**AOC4 – Allene oxide cyclase 4, chloroplastic in Arabidopsis thaliana [Q93ZC5]**

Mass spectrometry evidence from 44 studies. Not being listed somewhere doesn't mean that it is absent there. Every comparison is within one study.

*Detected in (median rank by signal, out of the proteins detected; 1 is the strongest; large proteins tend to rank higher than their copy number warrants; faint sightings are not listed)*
  root; rank 880 of 4800 (7 studies, 180 to 3300)
  leaf epidermis; rank 990 of 3700 (1 study)
  leaf epidermis (Arabidopsis thaliana with Fusarium graminearum); rank 1000 of 3600 (1 study)
  whole plant; rank 1200 of 4600 (5 studies, 1100 to 3800)
  seed; rank 1800 of 7800 (1 study)
  seedling (Arabidopsis thaliana with Actinacidiphila cocklensis); rank 1000 of 2400 (1 study)
  seedling (Arabidopsis thaliana with Actinacidiphila bryophytorum); rank 1000 of 2400 (1 study)
  seedling; rank 1500 of 4300 (13 studies, middle half 1300 to 2000)
  rosette; rank 1500 of 3800 (3 studies, 750 to 2300)
  leaf; rank 1200 of 2700 (10 studies, middle half 1100 to 1600)
  shoot; rank 1700 of 4400 (5 studies, 450 to 2700)
  cell suspension culture; rank 2600 of 4800 (1 study)

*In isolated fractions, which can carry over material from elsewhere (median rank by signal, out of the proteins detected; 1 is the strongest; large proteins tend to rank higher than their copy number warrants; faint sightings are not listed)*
  hypocotyl, cytosol; rank 420 of 2900 (1 study)

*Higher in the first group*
  72 h vs 48 h after imbibition [seeds of Arabidopsis thaliana Col-0]: 4.3× (n=3)
  imbibed (48 h) vs freshly harvested seeds, polysomal fraction [seeds of Arabidopsis thaliana accession Col-0]: 5.8× (n=3)
  150 mM NaCl for 2 days vs untreated, in Col-0 [seedlings of Arabidopsis thaliana Col-0]: 4.3× (n=3)
  lincomycin vs untreated, in Col-0 [6-day-old Arabidopsis thaliana Col-0 seedlings]: 1.5× (n=3)
  carbon starvation vs control with carbon [Arabidopsis thaliana Col-0 plants]: 1.5× (n=4)

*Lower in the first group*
  ctu2 mutant vs wild type [shoots of 15-day-old Arabidopsis thaliana seedlings]: 1.7× (n=6)

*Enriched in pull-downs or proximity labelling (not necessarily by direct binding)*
  IMTACT affinity-purified vs crude mitochondrial fraction, flower buds [mitochondria from flower buds of Arabidopsis thaliana expressing the IMTACT construct]: 2.2× (n=4)